**Xenopus tropicalis Peroxiredoxin-5 (prdx5)**

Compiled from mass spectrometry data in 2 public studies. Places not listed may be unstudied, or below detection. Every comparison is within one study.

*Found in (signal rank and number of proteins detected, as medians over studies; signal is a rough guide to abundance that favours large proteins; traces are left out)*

toe tip; #290 of 2300 (1 study)
embryo; #290 of 1900 (1 study)
back skin; #300 of 2100 (1 study)
toe tip with claw; #490 of 2100 (1 study)